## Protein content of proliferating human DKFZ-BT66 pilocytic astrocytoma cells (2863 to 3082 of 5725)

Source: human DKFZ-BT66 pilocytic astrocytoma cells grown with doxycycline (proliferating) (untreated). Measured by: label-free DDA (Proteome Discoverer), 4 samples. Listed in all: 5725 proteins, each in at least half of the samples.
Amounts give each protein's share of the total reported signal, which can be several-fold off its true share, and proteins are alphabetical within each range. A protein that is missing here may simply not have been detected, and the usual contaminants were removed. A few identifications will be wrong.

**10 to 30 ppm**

| Gene | Accession | Protein |
| --- | --- | --- |
| ABCB7 | O75027 | Iron-sulfur clusters transporter ABCB7, mitochondrial |
| ABHD14B | Q96IU4 | Putative protein-lysine deacylase ABHD14B |
| ABR | Q12979 | Active breakpoint cluster region-related protein |
| ACAP2 | Q15057 | Arf-GAP with coiled-coil, ANK repeat and PH domain-containing protein 2 |
| ACOT1 | Q86TX2 | Acyl-coenzyme A thioesterase 1 |
| ACTR1B | P42025 | Beta-centractin |
| AGAP3 | Q96P47 | Arf-GAP with GTPase, ANK repeat and PH domain-containing protein 3 |
| AGTRAP | Q6RW13 | Type-1 angiotensin II receptor-associated protein |
| AKAP10 | O43572 | A-kinase anchor protein 10, mitochondrial |
| AKT1S1 | Q96B36 | Proline-rich AKT1 substrate 1 |
| ALAD | P13716 | Delta-aminolevulinic acid dehydratase |
| ANKLE2 | Q86XL3 | Ankyrin repeat and LEM domain-containing protein 2 |
| ANO6 | Q4KMQ2 | Anoctamin-6 |
| APOBEC3C | Q9NRW3 | DNA dC->dU-editing enzyme APOBEC-3C |
| ARHGAP17 | Q68EM7 | Rho GTPase-activating protein 17 |
| ARHGEF12 | Q9NZN5 | Rho guanine nucleotide exchange factor 12 |
| ARHGEF7 | Q14155 | Rho guanine nucleotide exchange factor 7 |
| ARMT1 | Q9H993 | Damage-control phosphatase ARMT1 |
| ASF1A | Q9Y294 | Histone chaperone ASF1A |
| ATG3 | Q9NT62 | Ubiquitin-like-conjugating enzyme ATG3 |
| ATP5IF1 | Q9UII2 | ATPase inhibitor, mitochondrial |
| ATPAF2 | Q8N5M1 | ATP synthase mitochondrial F1 complex assembly factor 2 |
| AUH | Q13825 | Methylglutaconyl-CoA hydratase, mitochondrial |
| B4GALT1 | P15291 | Beta-1,4-galactosyltransferase 1 |
| BCAR1 | P56945 | Breast cancer anti-estrogen resistance protein 1 |
| BCL2L1 | Q07817 | Bcl-2-like protein 1 |
| BNIP2 | Q12982 | BCL2/adenovirus E1B 19 kDa protein-interacting protein 2 |
| BPHL | Q86WA6 | Serine hydrolase BPHL |
| BRIX1 | Q8TDN6 | Ribosome biogenesis protein BRX1 homolog |
| BUD31 | P41223 | Protein BUD31 homolog |
| CADM4 | Q8NFZ8 | Cell adhesion molecule 4 |
| CASK | O14936 | Peripheral plasma membrane protein CASK |
| CASP3 | P42574 | Caspase-3 |
| CDS2 | O95674 | Phosphatidate cytidylyltransferase 2 |
| CETN2 | P41208 | Centrin-2 |
| CHCHD5 | Q9BSY4 | Coiled-coil-helix-coiled-coil-helix domain-containing protein 5 |
| CHD1 | O14646 | Chromodomain-helicase-DNA-binding protein 1 |
| CIAO1 | O76071 | Probable cytosolic iron-sulfur protein assembly protein CIAO1 |
| CLCC1 | Q96S66 | Chloride channel CLIC-like protein 1 |
| CNN1 | P51911 | Calponin-1 |
| CNPY4 | Q8N129 | Protein canopy homolog 4 |
| COA3 | Q9Y2R0 | Cytochrome c oxidase assembly factor 3 homolog, mitochondrial |
| COG8 | Q96MW5 | Conserved oligomeric Golgi complex subunit 8 |
| CYB5R2 | Q6BCY4 | NADH-cytochrome b5 reductase 2 |
| DAP | P51397 | Death-associated protein 1 |
| DCBLD2 | Q96PD2 | Discoidin, CUB and LCCL domain-containing protein 2 |
| DEGS1 | O15121 | Sphingolipid delta(4)-desaturase DES1 |
| DNPH1 | O43598 | 5-hydroxymethyl-dUMP N-hydrolase |
| DOCK6 | Q96HP0 | Dedicator of cytokinesis protein 6 |
| DR1 | Q01658 | Protein Dr1 |
| DRAP1 | Q14919 | Dr1-associated corepressor |
| DYNLT1 | P63172 | Dynein light chain Tctex-type 1 |
| EARS2 | Q5JPH6 | Nondiscriminating glutamyl-tRNA synthetase EARS2, mitochondrial |
| ECHDC1 | Q9NTX5 | Ethylmalonyl-CoA decarboxylase |
| EEFSEC | P57772 | Selenocysteine-specific elongation factor |
| EMC10 | Q5UCC4 | ER membrane protein complex subunit 10 |
| EMC3 | Q9P0I2 | ER membrane protein complex subunit 3 |
| EMC4 | Q5J8M3 | ER membrane protein complex subunit 4 |
| ENPP1 | P22413 | Ectonucleotide pyrophosphatase/phosphodiesterase family member 1 |
| EPHB2 | P29323 | Ephrin type-B receptor 2 |
| EXOC3 | O60645 | Exocyst complex component 3 |
| EXOC7 | Q9UPT5 | Exocyst complex component 7 |
| EXT2 | Q93063 | Exostosin-2 |
| FASTKD5 | Q7L8L6 | FAST kinase domain-containing protein 5, mitochondrial |
| FBLIM1 | Q8WUP2 | Filamin-binding LIM protein 1 |
| FBXL20 | Q96IG2 | F-box/LRR-repeat protein 20 |
| FILIP1L | Q4L180 | Filamin A-interacting protein 1-like |
| FTL | P02792 | Ferritin light chain |
| FUCA1 | P04066 | Tissue alpha-L-fucosidase |
| GALNT5 | Q7Z7M9 | Polypeptide N-acetylgalactosaminyltransferase 5 |
| GCLM | P48507 | Glutamate--cysteine ligase regulatory subunit |
| GFUS | Q13630 | GDP-L-fucose synthase |
| GGCT | O75223 | Gamma-glutamylcyclotransferase |
| GLA | P06280 | Alpha-galactosidase A |
| GMPPA | Q96IJ6 | Mannose-1-phosphate guanylyltransferase regulatory subunit alpha |
| GNAQ | P50148 | Guanine nucleotide-binding protein G(q) subunit alpha |
| GNB4 | Q9HAV0 | Guanine nucleotide-binding protein subunit beta-4 |
| GOLT1B | Q9Y3E0 | Vesicle transport protein GOT1B |
| GOSR1 | O95249 | Golgi SNAP receptor complex member 1 |
| GPATCH8 | Q9UKJ3 | G patch domain-containing protein 8 |
| GPX7 | Q96SL4 | Glutathione peroxidase 7 |
| GUF1 | Q8N442 | Translation factor GUF1, mitochondrial |
| H3-3A | P84243 | Histone H3.3 |
| HAX1 | O00165 | HCLS1-associated protein X-1 |
| HIGD1A | Q9Y241 | HIG1 domain family member 1A, mitochondrial |
| HIGD2A | Q9BW72 | HIG1 domain family member 2A, mitochondrial |
| HS2ST1 | Q7LGA3 | Heparan sulfate 2-O-sulfotransferase 1 |
| HSDL1 | Q3SXM5 | Inactive hydroxysteroid dehydrogenase-like protein 1 |
| IAH1 | Q2TAA2 | Isoamyl acetate-hydrolyzing esterase 1 homolog |
| IL11 | P20809 | Interleukin-11 |
| ITPR2 | Q14571 | Inositol 1,4,5-trisphosphate-gated calcium channel ITPR2 |
| KDR | P35968 | Vascular endothelial growth factor receptor 2 |
| KIAA2013 | Q8IYS2 | Uncharacterized protein KIAA2013 |
| KIF2A | O00139 | Kinesin-like protein KIF2A |
| KIF2C | Q99661 | Kinesin-like protein KIF2C |
| KPNA3 | O00505 | Importin subunit alpha-4 |
| KRT8 | P05787 | Keratin, type II cytoskeletal 8 |
| LIMD1 | Q9UGP4 | LIM domain-containing protein 1 |
| LMAN2L | Q9H0V9 | VIP36-like protein |
| LRRC57 | Q8N9N7 | Leucine-rich repeat-containing protein 57 |
| LSM5 | Q9Y4Y9 | U6 snRNA-associated Sm-like protein LSm5 |
| LYPLA2 | O95372 | Acyl-protein thioesterase 2 |
| LYPLAL1 | Q5VWZ2 | Lysophospholipase-like protein 1 |
| MAP2K3 | P46734 | Dual specificity mitogen-activated protein kinase kinase 3 |
| MAPK3 | P27361 | Mitogen-activated protein kinase 3 |
| MBD3 | O95983 | Methyl-CpG-binding domain protein 3 |
| MECR | Q9BV79 | Enoyl-[acyl-carrier-protein] reductase, mitochondrial |
| MELTF | P08582 | Melanotransferrin |
| METTL1 | Q9UBP6 | tRNA (guanine-N(7)-)-methyltransferase |
| MFN1 | Q8IWA4 | Mitofusin-1 |
| MFN2 | O95140 | Mitofusin-2 |
| MIPEP | Q99797 | Mitochondrial intermediate peptidase |
| MLF2 | Q15773 | Myeloid leukemia factor 2 |
| MRPL3 | P09001 | Large ribosomal subunit protein uL3m |
| MRPL40 | Q9NQ50 | Large ribosomal subunit protein mL40 |
| MRPL41 | Q8IXM3 | Large ribosomal subunit protein mL41 |
| MRPL46 | Q9H2W6 | Large ribosomal subunit protein mL46 |
| MRPS34 | P82930 | Small ribosomal subunit protein mS34 |
| MSH3 | P20585 | DNA mismatch repair protein Msh3 |
| NDUFB7 | P17568 | NADH dehydrogenase [ubiquinone] 1 beta subcomplex subunit 7 |
| NECAP1 | Q8NC96 | Adaptin ear-binding coat-associated protein 1 |
| NEXN | Q0ZGT2 | Nexilin |
| NF1 | P21359 | Neurofibromin |
| NFU1 | Q9UMS0 | NFU1 iron-sulfur cluster scaffold homolog, mitochondrial |
| NHLRC2 | Q8NBF2 | NHL repeat-containing protein 2 |
| NID1 | P14543 | Nidogen-1 |
| NIP7 | Q9Y221 | 60S ribosome subunit biogenesis protein NIP7 homolog |
| NIT1 | Q86X76 | Deaminated glutathione amidase |
| NMES1 | Q9C002 | Normal mucosa of esophagus-specific gene 1 protein |
| NOP9 | Q86U38 | Nucleolar protein 9 |
| NOSIP | Q9Y314 | Nitric oxide synthase-interacting protein |
| NOTCH2 | Q04721 | Neurogenic locus notch homolog protein 2 |
| NRM | Q8IXM6 | Nurim |
| NTPCR | Q9BSD7 | Cancer-related nucleoside-triphosphatase |
| NUDT9 | Q9BW91 | ADP-ribose pyrophosphatase, mitochondrial |
| NUP210 | Q8TEM1 | Nuclear pore membrane glycoprotein 210 |
| OAS2 | P29728 | 2'-5'-oligoadenylate synthase 2 |
| ODR4 | Q5SWX8 | Protein odr-4 homolog |
| PACSIN2 | Q9UNF0 | Protein kinase C and casein kinase substrate in neurons protein 2 |
| PBK | Q96KB5 | Lymphokine-activated killer T-cell-originated protein kinase |
| PCDHGB1 | Q9Y5G3 | Protocadherin gamma-B1 |
| PCNT | O95613 | Pericentrin |
| PDLIM3 | Q53GG5 | PDZ and LIM domain protein 3 |
| PGM2L1 | Q6PCE3 | Glucose 1,6-bisphosphate synthase |
| PGP | A6NDG6 | Glycerol-3-phosphate phosphatase |
| PIEZO1 | Q92508 | Piezo-type mechanosensitive ion channel component 1 |
| PLIN2 | Q99541 | Perilipin-2 |
| PLK1 | P53350 | Serine/threonine-protein kinase PLK1 |
| PMM2 | O15305 | Phosphomannomutase 2 |
| POLD2 | P49005 | DNA polymerase delta subunit 2 |
| PPFIA1 | Q13136 | Liprin-alpha-1 |
| PPME1 | Q9Y570 | Protein phosphatase methylesterase 1 |
| PPP2R1B | P30154 | Serine/threonine-protein phosphatase 2A 65 kDa regulatory subunit A beta isoform |
| PPP6R3 | Q5H9R7 | Serine/threonine-protein phosphatase 6 regulatory subunit 3 |
| PRKAB1 | Q9Y478 | 5'-AMP-activated protein kinase subunit beta-1 |
| PRPF39 | Q86UA1 | Pre-mRNA-processing factor 39 |
| PRPS1 | P60891 | Ribose-phosphate pyrophosphokinase 1 |
| PRPSAP1 | Q14558 | Phosphoribosyl pyrophosphate synthase-associated protein 1 |
| PSME3IP1 | Q9GZU8 | PSME3-interacting protein |
| PSMF1 | Q92530 | Proteasome inhibitor PI31 subunit |
| PTBP3 | O95758 | Polypyrimidine tract-binding protein 3 |
| PUM2 | Q8TB72 | Pumilio homolog 2 |
| PUS1 | Q9Y606 | Pseudouridylate synthase 1 homolog |
| RAB35 | Q15286 | Ras-related protein Rab-35 |
| RABGAP1 | Q9Y3P9 | Rab GTPase-activating protein 1 |
| RABGGTA | Q92696 | Geranylgeranyl transferase type-2 subunit alpha |
| RDH14 | Q9HBH5 | Retinol dehydrogenase 14 |
| REPS1 | Q96D71 | RalBP1-associated Eps domain-containing protein 1 |
| RINT1 | Q6NUQ1 | RAD50-interacting protein 1 |
| RPP30 | P78346 | Ribonuclease P protein subunit p30 |
| RRP15 | Q9Y3B9 | RRP15-like protein |
| SARS2 | Q9NP81 | Serine--tRNA ligase, mitochondrial |
| SDC4 | P31431 | Syndecan-4 |
| SDR39U1 | Q9NRG7 | Epimerase family protein SDR39U1 |
| SERPINE1 | P05121 | Plasminogen activator inhibitor 1 |
| SF3A2 | Q15428 | Splicing factor 3A subunit 2 |
| SFMBT2 | Q5VUG0 | Scm-like with four MBT domains protein 2 |
| SH3GLB1 | Q9Y371 | Endophilin-B1 |
| SH3KBP1 | Q96B97 | SH3 domain-containing kinase-binding protein 1 |
| SHMT1 | P34896 | Serine hydroxymethyltransferase, cytosolic |
| SIN3A | Q96ST3 | Paired amphipathic helix protein Sin3a |
| SIRT1 | Q96EB6 | NAD-dependent protein deacetylase sirtuin-1 |
| SLC9A1 | P19634 | Sodium/hydrogen exchanger 1 |
| SLIT2 | O94813 | Slit homolog 2 protein |
| SMAP | O00193 | Small acidic protein |
| SNX12 | Q9UMY4 | Sorting nexin-12 |
| SPECC1 | Q5M775 | Cytospin-B |
| SRBD1 | Q8N5C6 | S1 RNA-binding domain-containing protein 1 |
| SSH1 | Q8WYL5 | Protein phosphatase Slingshot homolog 1 |
| STK10 | O94804 | Serine/threonine-protein kinase 10 |
| SYNJ2BP | P57105 | Synaptojanin-2-binding protein |
| TAOK3 | Q9H2K8 | Serine/threonine-protein kinase TAO3 |
| TBC1D23 | Q9NUY8 | TBC1 domain family member 23 |
| THG1L | Q9NWX6 | Probable tRNA(His) guanylyltransferase |
| THOC1 | Q96FV9 | THO complex subunit 1 |
| THOC6 | Q86W42 | THO complex subunit 6 |
| TKFC | Q3LXA3 | Triokinase/FMN cyclase |
| TMEM11 | P17152 | Transmembrane protein 11, mitochondrial |
| TMEM126A | Q9H061 | Transmembrane protein 126A |
| TMEM131 | Q92545 | Transmembrane protein 131 |
| TMF1 | P82094 | TATA element modulatory factor |
| TNFRSF11B | O00300 | Tumor necrosis factor receptor superfamily member 11B |
| TOLLIP | Q9H0E2 | Toll-interacting protein |
| TOMM20 | Q15388 | Mitochondrial import receptor subunit TOM20 homolog |
| TPX2 | Q9ULW0 | Targeting protein for Xklp2 |
| TRAPPC3 | O43617 | Trafficking protein particle complex subunit 3 |
| TRIR | Q9BQ61 | Telomerase RNA component interacting RNase |
| TTC1 | Q99614 | Tetratricopeptide repeat protein 1 |
| TYMS | P04818 | Thymidylate synthase |
| UBLCP1 | Q8WVY7 | Ubiquitin-like domain-containing CTD phosphatase 1 |
| UFC1 | Q9Y3C8 | Ubiquitin-fold modifier-conjugating enzyme 1 |
| UFSP2 | Q9NUQ7 | Ufm1-specific protease 2 |
| VCPIP1 | Q96JH7 | Deubiquitinating protein VCPIP1 |
| VPS18 | Q9P253 | Vacuolar protein sorting-associated protein 18 homolog |
| VPS45 | Q9NRW7 | Vacuolar protein sorting-associated protein 45 |
| VPS4A | Q9UN37 | Vacuolar protein sorting-associated protein 4A |
| WDR33 | Q9C0J8 | pre-mRNA 3' end processing protein WDR33 |
| WDR43 | Q15061 | WD repeat-containing protein 43 |
| ZNF121 | P58317 | Zinc finger protein 121 |
| ZNF574 | Q6ZN55 | Zinc finger protein 574 |